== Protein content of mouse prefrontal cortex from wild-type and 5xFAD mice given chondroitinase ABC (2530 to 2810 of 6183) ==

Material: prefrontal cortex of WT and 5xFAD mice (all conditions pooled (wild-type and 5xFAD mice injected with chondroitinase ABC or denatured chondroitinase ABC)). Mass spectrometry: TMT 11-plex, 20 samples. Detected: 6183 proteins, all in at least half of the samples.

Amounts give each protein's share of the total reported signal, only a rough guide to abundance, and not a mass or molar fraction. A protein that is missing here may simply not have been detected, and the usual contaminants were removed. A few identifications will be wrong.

2530. Syt5 – Synaptotagmin-5 — 98 ppm
2531. Rnf213 – E3 ubiquitin-protein ligase RNF213 — 98 ppm
2532. Mtmr6 – Phosphatidylinositol-3,5-bisphosphate 3-phosphatase MTMR6 — 98 ppm
2533. Scn1b – Sodium channel regulatory subunit beta-1 — 97 ppm
2534. Necab2 – N-terminal EF-hand calcium-binding protein 2 — 97 ppm
2535. Rundc3a – RUN domain-containing protein 3A — 97 ppm
2536. Smu1 – WD40 repeat-containing protein SMU1 — 97 ppm
2537. Dnajc10 – DnaJ homolog subfamily C member 10 — 97 ppm
2538. Homer2 – Homer protein homolog 2 — 97 ppm
2539. Psme3 – Proteaseome (Prosome, macropain) 28 subunit, 3 — 97 ppm
2540. Jmy – Junction-mediating and -regulatory protein — 97 ppm
2541. Bag4 – BCL2-associated athanogene 4 — 97 ppm
2542. Bcat2 – Branched-chain-amino-acid aminotransferase — 97 ppm
2543. Rragc – Ras-related GTP-binding protein C — 97 ppm
2544. Phkb – Phosphorylase b kinase regulatory subunit beta — 97 ppm
2545. Bckdhb – 2-oxoisovalerate dehydrogenase subunit beta, mitochondrial — 97 ppm
2546. Ptgfrn – MKIAA1436 protein — 97 ppm
2547. Lamp1 – Lysosome-associated membrane glycoprotein 1 — 96 ppm
2548. Fnta – Uncharacterized protein — 96 ppm
2549. Zfyve1 – Zinc finger FYVE domain-containing protein 1 — 96 ppm
2550. Usp32 – Ubiquitin carboxyl-terminal hydrolase 32 — 96 ppm
2551. Atp5d – ATP synthase F1 subunit delta — 96 ppm
2552. Urod – Uroporphyrinogen decarboxylase — 96 ppm
2553. Extl2 – Glyco_transf_64 domain-containing protein — 96 ppm
2554. Eif3g – Eukaryotic translation initiation factor 3 subunit G — 96 ppm
2555. Abcc8 – ATP-binding cassette, sub-family C (CFTR/MRP), member 8 — 96 ppm
2556. Yjefn3 – YjeF N-terminal domain-containing protein 3 — 96 ppm
2557. Zer1 – Uncharacterized protein — 96 ppm
2558. Prex2 – Phosphatidylinositol 3,4,5-trisphosphate-dependent Rac exchanger 2 protein — 96 ppm
2559. Mblac2 – Acyl-coenzyme A thioesterase MBLAC2 — 96 ppm
2560. Ephb3 – Ephrin type-B receptor 3 — 96 ppm
2561. Sorcs3 – VPS10 domain-containing receptor SorCS3 — 96 ppm
2562. Acss1 – Acetyl-coenzyme A synthetase 2-like, mitochondrial — 95 ppm
2563. Plin3 – Perilipin-3 — 95 ppm
2564. Stt3a – Dolichyl-diphosphooligosaccharide--protein glycotransferase — 95 ppm
2565. Ilvbl – 2-hydroxyacyl-CoA lyase 2 — 95 ppm
2566. Fam171b – Protein FAM171B — 95 ppm
2567. Ethe1 – Persulfide dioxygenase ETHE1, mitochondrial — 95 ppm
2568. Ephb2 – Ephrin type-B receptor 2 — 95 ppm
2569. Ttc1 – Tetratricopeptide repeat protein 1 — 95 ppm
2570. Anp32e – Acidic leucine-rich nuclear phosphoprotein 32 family member E — 95 ppm
2571. Xrn2 – 5'-3' exoribonuclease 2 — 95 ppm
2572. Mrps31 – Small ribosomal subunit protein mS31 — 95 ppm
2573. Aspa – Aspartoacylase — 95 ppm
2574. Rps27 – Small ribosomal subunit protein eS27 — 95 ppm
2575. Spg7 – Paraplegin — 95 ppm
2576. LC – MAb 110 light chain — 95 ppm
2577. Isoc1 – Isochorismatase domain-containing protein 1 — 95 ppm
2578. Lypla1 – Acyl-protein thioesterase 1 — 95 ppm
2579. Pde4d – Phosphodiesterase — 95 ppm
2580. Fahd1 – Oxaloacetate tautomerase FAHD1, mitochondrial — 95 ppm
2581. Hars2 – Histidine--tRNA ligase, mitochondrial — 95 ppm
2582. Ccny – Cyclin-Y — 95 ppm
2583. Rab12 – Ras-related protein Rab-12 — 94 ppm
2584. Clmn – Clmn protein — 94 ppm
2585. Tubb6 – Tubulin beta chain — 94 ppm
2586. Tyro3 – Tyrosine-protein kinase receptor TYRO3 — 94 ppm
2587. Nrdc – Nardilysin — 94 ppm
2588. Arl15 – ADP-ribosylation factor-like protein 15 — 94 ppm
2589. Rpl36a-ps1 – Ribosomal protein L36A, pseudogene 1 — 94 ppm
2590. Q8BNF3 – Peptidase S53 domain-containing protein — 94 ppm
2591. Dnajb2 – DnaJ homolog subfamily B member 2 — 94 ppm
2592. Tbl2 – Transducin beta-like protein 2 — 94 ppm
2593. Eif2b3 – Eukaryotic translation initiation factor 2B, subunit 3 — 94 ppm
2594. Map9 – Microtubule-associated protein 9 — 94 ppm
2595. Wdr20 – WD repeat-containing protein 20 — 94 ppm
2596. Lin7c – Protein lin-7 homolog C — 94 ppm
2597. Ntrk3 – NT-3 growth factor receptor — 94 ppm
2598. Acss2 – Propionate--CoA ligase — 94 ppm
2599. H2-D1 – H2-D1 protein — 94 ppm
2600. Efr3a – Protein EFR3 homolog A — 93 ppm
2601. Erp44 – Endoplasmic reticulum resident protein 44 — 93 ppm
2602. Sf3a2 – Sf3a2 protein — 93 ppm
2603. Pvalb – Parvalbumin alpha — 93 ppm
2604. Ankrd34a – Ankyrin repeat domain 34A — 93 ppm
2605. Bcl2l13 – Bcl-2-like protein 13 — 93 ppm
2606. Hspa12b – Heat shock 70 kDa protein 12B — 93 ppm
2607. Fam131b – Protein FAM131B — 93 ppm
2608. Seh1l – Nucleoporin SEH1 — 93 ppm
2609. Pptc7 – Protein phosphatase PTC7 homolog — 93 ppm
2610. Syngr3 – Synaptogyrin-3 — 93 ppm
2611. Tamm41 – Phosphatidate cytidylyltransferase, mitochondrial — 93 ppm
2612. Osbpl6 – Oxysterol-binding protein — 93 ppm
2613. Vars2 – Valine--tRNA ligase, mitochondrial — 93 ppm
2614. Dnajb5 – DnaJ homolog subfamily B member 5 — 93 ppm
2615. Ogfod1 – 2-oxoglutarate and iron-dependent oxygenase domain-containing protein 1 — 93 ppm
2616. Sarnp – SAP domain-containing ribonucleoprotein — 93 ppm
2617. Sh3glb2 – Endophilin-B2 — 93 ppm
2618. Ptn – Uncharacterized protein — 93 ppm
2619. Pls1 – Plastin-1 — 93 ppm
2620. Ccdc177 – Coiled-coil domain-containing protein 177 — 93 ppm
2621. Cyp51a1 – Lanosterol 14-alpha demethylase — 93 ppm
2622. Cnnm2 – Metal transporter CNNM2 — 92 ppm
2623. Pdzd8 – PDZ domain-containing protein 8 — 92 ppm
2624. Dync2h1 – Cytoplasmic dynein 2 heavy chain 1 — 92 ppm
2625. Stx6 – t-SNARE coiled-coil homology domain-containing protein — 92 ppm
2626. Cpped1 – Serine/threonine-protein phosphatase CPPED1 — 92 ppm
2627. Metap1 – Methionine aminopeptidase 1 — 92 ppm
2628. Nup133 – Nucleoporin_C domain-containing protein — 92 ppm
2629. Tnpo1 – Transportin-1 — 92 ppm
2630. Mrps30 – Large ribosomal subunit protein mL65 — 92 ppm
2631. Aida – Axin interactor, dorsalization-associated protein — 92 ppm
2632. Atat1 – Alpha-tubulin N-acetyltransferase 1 — 92 ppm
2633. Ndufb3 – Complex I-B12 — 92 ppm
2634. Ube2v2 – Ubiquitin-conjugating enzyme E2 variant 2 — 92 ppm
2635. Clvs1 – Clavesin-1 — 92 ppm
2636. Crot – Peroxisomal carnitine O-octanoyltransferase — 92 ppm
2637. Golm2 – Protein GOLM2 — 92 ppm
2638. Myadm – Myadm protein — 92 ppm
2639. Garnl3 – GTPase-activating Rap/Ran-GAP domain-like protein 3 — 92 ppm
2640. Tmem94 – Transmembrane protein 94 — 91 ppm
2641. Gorasp2 – Golgi reassembly-stacking protein 2 — 91 ppm
2642. Stim1 – Stromal interaction molecule 1 — 91 ppm
2643. Tmx4 – Thioredoxin domain containing 13 — 91 ppm
2644. Nagk – N-acetyl-D-glucosamine kinase — 91 ppm
2645. ND4 – NADH-ubiquinone oxidoreductase chain 4 — 91 ppm
2646. Dgkq – Diacylglycerol kinase theta — 91 ppm
2647. Bles03 – UPF0696 protein C11orf68 homolog — 91 ppm
2648. Samhd1 – Deoxynucleoside triphosphate triphosphohydrolase SAMHD1 — 91 ppm
2649. Iqcb1 – IQ calmodulin-binding motif-containing protein 1 — 91 ppm
2650. Gclm – GCS light chain — 91 ppm
2651. Pigs – Uncharacterized protein — 91 ppm
2652. Rab23 – Ras-related protein Rab-23 — 91 ppm
2653. Mlc1 – MKIAA0027 protein — 91 ppm
2654. Adgrl2 – Adhesion G protein-coupled receptor L2 — 91 ppm
2655. Nid2 – Nidogen 2 protein — 91 ppm
2656. Ap3b1 – AP-3 complex subunit beta-1 — 91 ppm
2657. Ap3s1 – Adaptor-related protein complex 3, sigma 1 subunit — 91 ppm
2658. Adgrb2 – Adhesion G protein-coupled receptor B2 — 91 ppm
2659. Atp6ap2 – ATPase H(+)-transporting lysosomal accessory protein 2 — 91 ppm
2660. Dag1 – Alpha-dystroglycan — 91 ppm
2661. H1-4 – Histone H1.4 — 91 ppm
2662. Pam – Peptidyl-glycine alpha-amidating monooxygenase — 90 ppm
2663. Scamp3 – Secretory carrier-associated membrane protein — 90 ppm
2664. Ndel1 – Nuclear distribution protein nudE-like 1 — 90 ppm
2665. Nme1 – Nucleoside diphosphate kinase — 90 ppm
2666. Zfp326 – Zinc finger protein 326 — 90 ppm
2667. Ddx23 – RNA helicase — 90 ppm
2668. Glyr1 – Glyoxylate reductase 1 homolog — 90 ppm
2669. Zmpste24 – CAAX prenyl protease 1 homolog — 90 ppm
2670. Ssrp1 – FACT complex subunit SSRP1 — 90 ppm
2671. Apba1 – Amyloid-beta A4 precursor protein-binding family A member 1 — 90 ppm
2672. Ldha – L-lactate dehydrogenase — 90 ppm
2673. Lzic – Protein LZIC — 90 ppm
2674. Gsn – Actin-depolymerizing factor — 90 ppm
2675. Galk1 – Galactokinase 1 — 90 ppm
2676. Mrps22 – Small ribosomal subunit protein mS22 — 90 ppm
2677. Ppp1r1b – Protein phosphatase 1 regulatory subunit 1B — 90 ppm
2678. Necab1 – N-terminal EF-hand calcium-binding protein 1 — 90 ppm
2679. Ddx3x – RNA helicase — 90 ppm
2680. Usp11 – Ubiquitin carboxyl-terminal hydrolase 11 — 90 ppm
2681. Fkbp5 – Peptidyl-prolyl cis-trans isomerase FKBP5 — 90 ppm
2682. Nck1 – SH2/SH3 adapter protein Nck1 — 90 ppm
2683. Mrrf – Ribosome-recycling factor, mitochondrial — 90 ppm
2684. Serac1 – Protein SERAC1 — 90 ppm
2685. Ppp2r2c – Serine/threonine-protein phosphatase 2A 55 kDa regulatory subunit B gamma isoform — 90 ppm
2686. Tenm2 – Teneurin-2 — 89 ppm
2687. Ogfr – Opioid growth factor receptor — 89 ppm
2688. Ppat – Amidophosphoribosyltransferase — 89 ppm
2689. Pdcd10 – Programmed cell death protein 10 — 89 ppm
2690. Ptprf – Receptor-type tyrosine-protein phosphatase F — 89 ppm
2691. Inpp5j – Inositol-polyphosphate 5-phosphatase — 89 ppm
2692. Fsd1l – FSD1-like protein — 89 ppm
2693. Q3TMV8 – DCN1-like protein — 89 ppm
2694. Pmm2 – Phosphomannomutase — 89 ppm
2695. Ttc39b – Tetratricopeptide repeat protein 39B — 89 ppm
2696. Ppp2ca – Serine/threonine-protein phosphatase 2A catalytic subunit alpha isoform — 89 ppm
2697. Gdpgp1 – GDP-D-glucose phosphorylase 1 — 89 ppm
2698. Niban2 – Protein Niban 2 — 89 ppm
2699. Kcnab1 – K(+) channel subunit beta-1 — 89 ppm
2700. Tfam – Transcription factor A, mitochondrial — 89 ppm
2701. Supv3l1 – ATP-dependent RNA helicase SUPV3L1, mitochondrial — 89 ppm
2702. Slc13a5 – Na(+)/citrate cotransporter — 89 ppm
2703. Chmp1a – Charged multivesicular body protein 1a — 89 ppm
2704. Tenm1 – Teneurin-1 — 89 ppm
2705. Fam177a1 – Protein FAM177A1 — 89 ppm
2706. Kif5a – Kinesin heavy chain isoform 5A — 89 ppm
2707. Aprt – Adenine phosphoribosyltransferase — 89 ppm
2708. Prkra – Interferon-inducible double-stranded RNA-dependent protein kinase activator A — 89 ppm
2709. Ttyh1 – Protein tweety homolog 1 — 89 ppm
2710. Rnf123 – E3 ubiquitin-protein ligase RNF123 — 89 ppm
2711. Pithd1 – PITH domain-containing protein 1 — 89 ppm
2712. Rgs20 – Regulator of G-protein signaling 20 — 89 ppm
2713. Cacng3 – Voltage-dependent calcium channel gamma-3 subunit — 89 ppm
2714. Faf1 – FAS-associated factor 1 — 89 ppm
2715. Prrt2 – Proline-rich transmembrane protein 2 — 89 ppm
2716. Rbm39 – Uncharacterized protein — 88 ppm
2717. Slc25a51 – Mitochondrial nicotinamide adenine dinucleotide transporter SLC25A51 — 88 ppm
2718. Afdn – Afadin — 88 ppm
2719. Tra2b – Transformer-2 protein homolog beta — 88 ppm
2720. Elp6 – Elongator complex protein 6 — 88 ppm
2721. Nectin1 – Nectin-1 — 88 ppm
2722. Pgrmc2 – Membrane-associated progesterone receptor component 2 — 88 ppm
2723. Btf3 – Transcription factor BTF3 — 88 ppm
2724. Pgs1 – CDP-diacylglycerol--glycerol-3-phosphate 3-phosphatidyltransferase, mitochondrial — 88 ppm
2725. Palmd – Palmdelphin — 88 ppm
2726. Tbc1d5 – TBC1 domain family member 5 — 88 ppm
2727. Naa35 – N-alpha-acetyltransferase 35, NatC auxiliary subunit — 88 ppm
2728. Alyref – THO complex subunit 4 — 88 ppm
2729. Smcr8 – Guanine nucleotide exchange protein SMCR8 — 88 ppm
2730. Fam98b – Protein FAM98B — 88 ppm
2731. Erbin – Erbb2ip protein — 88 ppm
2732. Tcp11l1 – T-complex protein 11-like protein 1 — 88 ppm
2733. Trip12 – E3 ubiquitin-protein ligase TRIP12 — 88 ppm
2734. Ap3s2 – Adaptor-related protein complex 3, sigma 2 subunit — 88 ppm
2735. Rimoc1 – RAB7A-interacting MON1-CCZ1 complex subunit 1 — 88 ppm
2736. Rasgrp1 – RAS guanyl-releasing protein 1 — 88 ppm
2737. Gemin5 – Gem (Nuclear organelle) associated protein 5 — 87 ppm
2738. Wars2 – Tryptophan--tRNA ligase, mitochondrial — 87 ppm
2739. ND1 – NADH-ubiquinone oxidoreductase chain 1 — 87 ppm
2740. Cacng2 – Voltage-dependent calcium channel gamma-2 subunit — 87 ppm
2741. Hid1 – Uncharacterized protein — 87 ppm
2742. Pak5 – Serine/threonine-protein kinase PAK 5 — 87 ppm
2743. Spock2 – Testican-2 — 87 ppm
2744. Vwf – von Willebrand factor — 87 ppm
2745. Crtac1 – Cartilage acidic protein 1 — 87 ppm
2746. Rab4b – Ras-related protein Rab-4 — 87 ppm
2747. Rab22a – Ras-related protein Rab-22A — 87 ppm
2748. Mpc2 – Mitochondrial pyruvate carrier 2 — 87 ppm
2749. Elob – Elongin-B — 87 ppm
2750. Scpep1 – Carboxypeptidase — 87 ppm
2751. Aarsd1 – Alanyl-tRNA editing protein Aarsd1 — 87 ppm
2752. Npc2 – Epididymal secretory protein E1 — 87 ppm
2753. Cdk18 – Cyclin-dependent kinase 18 — 87 ppm
2754. Eif2b4 – Translation initiation factor eIF2B subunit delta — 87 ppm
2755. Acbd3 – Golgi resident protein GCP60 — 87 ppm
2756. Mlf2 – Uncharacterized protein — 87 ppm
2757. Gusb – Beta-glucuronidase — 86 ppm
2758. Sap18 – 18 kDa Sin3-associated polypeptide — 86 ppm
2759. Hecw1 – E3 ubiquitin-protein ligase HECW1 — 86 ppm
2760. Acp6 – Lysophosphatidic acid phosphatase type 6 — 86 ppm
2761. Fam169a – Soluble lamin-associated protein of 75 kDa — 86 ppm
2762. Cygb – Cytoglobin — 86 ppm
2763. Ca4 – Carbonic anhydrase 4 — 86 ppm
2764. Babam1 – BRISC and BRCA1-A complex member 1 — 86 ppm
2765. Csnk1e – Casein kinase I isoform epsilon — 86 ppm
2766. Aplp1 – Amyloid beta precursor like protein 1 — 86 ppm
2767. Atg5 – Autophagy protein 5 — 86 ppm
2768. Pnmal2 – PNMA-like 2 — 86 ppm
2769. Ubtf – Uncharacterized protein — 86 ppm
2770. Camk2g – Calcium/calmodulin-dependent protein kinase type II subunit gamma — 86 ppm
2771. Trappc3 – Trafficking protein particle complex subunit — 86 ppm
2772. Coq7 – 5-demethoxyubiquinone hydroxylase, mitochondrial — 86 ppm
2773. Parva – Alpha-parvin — 86 ppm
2774. Adam10 – Disintegrin and metalloproteinase domain-containing protein 10 — 86 ppm
2775. Ranbp1 – Ran-specific GTPase-activating protein — 86 ppm
2776. Ranbp6 – Ran-binding protein 6 — 86 ppm
2777. Them6 – Protein THEM6 — 86 ppm
2778. Ythdf3 – YTH domain-containing family protein 3 — 86 ppm
2779. Ndufb11 – NADH dehydrogenase [ubiquinone] 1 beta subcomplex subunit 11, mitochondrial — 86 ppm
2780. Cisd2 – CDGSH iron-sulfur domain-containing protein 2 — 86 ppm
2781. Hace1 – E3 ubiquitin-protein ligase HACE1 — 86 ppm
2782. H2ac20 – Histone H2A — 86 ppm
2783. Prrc1 – Protein PRRC1 — 85 ppm
2784. Bcar1 – Breast cancer anti-estrogen resistance protein 1 — 85 ppm
2785. Hapln2 – Hyaluronan and proteoglycan link protein 2 — 85 ppm
2786. Rab9b – RAB9B, member RAS oncogene family — 85 ppm
2787. Lrrc4b – Leucine-rich repeat-containing protein 4B — 85 ppm
2788. Cog7 – Component of oligomeric Golgi complex 7 — 85 ppm
2789. Mast3 – Non-specific serine/threonine protein kinase — 85 ppm
2790. Kcna1 – Potassium voltage-gated channel subfamily A member 1 — 85 ppm
2791. Dpp9 – Dipeptidyl peptidase 9 — 85 ppm
2792. Glb1 – Beta-galactosidase — 85 ppm
2793. Gnal – Guanine nucleotide binding protein, alpha stimulating, olfactory type — 85 ppm
2794. Mt2 – Metallothionein-2 — 85 ppm
2795. Spon1 – Spondin-1 — 85 ppm
2796. Gria4 – Glutamate receptor — 85 ppm
2797. Abca5 – Cholesterol transporter ABCA5 — 85 ppm
2798. R3hdm2 – R3H domain-containing protein 2 — 85 ppm
2799. Ppp2r5b – Serine/threonine-protein phosphatase 2A 56 kDa regulatory subunit beta isoform — 85 ppm
2800. Cdc23 – Uncharacterized protein — 85 ppm
2801. Kcnb1 – Potassium voltage-gated channel subfamily B member 1 — 85 ppm
2802. Rpl35 – Large ribosomal subunit protein uL29 — 85 ppm
2803. Sgpl1 – Sphingosine-1-phosphate lyase 1 — 85 ppm
2804. Rbm25 – RNA-binding protein 25 — 85 ppm
2805. QNG1 – Queuosine 5'-phosphate N-glycosylase/hydrolase — 85 ppm
2806. Arfip2 – Arfaptin-2 — 85 ppm
2807. Calu – Calumenin — 85 ppm
2808. Sun1 – SUN domain-containing protein 1 — 85 ppm
2809. Ufl1 – E3 UFM1-protein ligase 1 — 85 ppm
2810. Zc3h7b – Zinc finger CCCH type-containing 7B — 85 ppm